OsJ_05800 Nuclear pore complex protein NUP205, Oryza sativa

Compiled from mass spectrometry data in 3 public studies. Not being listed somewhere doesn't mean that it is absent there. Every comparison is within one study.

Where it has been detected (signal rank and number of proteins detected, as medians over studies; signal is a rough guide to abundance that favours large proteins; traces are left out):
• cultured cells — rank 570 of 1900 (1 study)
• seed — rank 2900 of 6000 (1 study)
• leaf — rank 4300 of 7700 (2 studies, 3300 to 5200)